## Oryza sativa HECT-type E3 ubiquitin transferase (OsJ_35924) [B9GCX0]

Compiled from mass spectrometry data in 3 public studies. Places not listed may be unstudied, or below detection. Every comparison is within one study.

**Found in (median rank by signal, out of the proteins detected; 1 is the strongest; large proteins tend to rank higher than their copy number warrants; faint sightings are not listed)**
- cultured cells	no. 15 of 1900 (1 study)
- seed	no. 920 of 6000 (1 study)
- leaf	no. 1700 of 7700 (2 studies, 1500 to 1900)

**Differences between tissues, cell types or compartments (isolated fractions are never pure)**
- Oryza sativa | seed vs leaf | 2.1-fold higher (n=3)